Title: CG7860, Probable isoaspartyl peptidase/L-asparaginase CG7860, Drosophila melanogaster

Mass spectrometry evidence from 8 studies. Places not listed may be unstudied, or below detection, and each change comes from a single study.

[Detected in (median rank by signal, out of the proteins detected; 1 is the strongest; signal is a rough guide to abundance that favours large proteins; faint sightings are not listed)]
- larva | rank 860 of 5100 (2 studies, 750 to 970)
- prepupa | rank 1100 of 6900 (1 study)
- testis | rank 1200 of 5700 (1 study)
- midgut | rank 800 of 1400 (1 study)
- whole body | rank 2300 of 4900 (2 studies, 1600 to 2900)
- head | rank 3500 of 5800 (2 studies, 3300 to 3800)

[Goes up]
- indirect flight muscles of adult Drosophila melanogaster | salm knockdown vs wild type | 2.1× (n=2)